## Chlorocebus sabaeus ALDH7A1 Aldehyde dehydrogenase 7 family member A1

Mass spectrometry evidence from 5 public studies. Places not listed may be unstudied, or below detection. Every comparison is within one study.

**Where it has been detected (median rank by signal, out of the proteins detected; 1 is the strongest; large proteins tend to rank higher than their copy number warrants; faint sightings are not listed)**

• Vero E6 cells (Chlorocebus sabaeus with Severe acute respiratory syndrome coronavirus 2)  #640 of 4300 (4 studies, 580 to 970)
• Vero E6 cells  #700 of 5100 (2 studies, 640 to 770)
• COS-7 cells  #1800 of 7900 (1 study)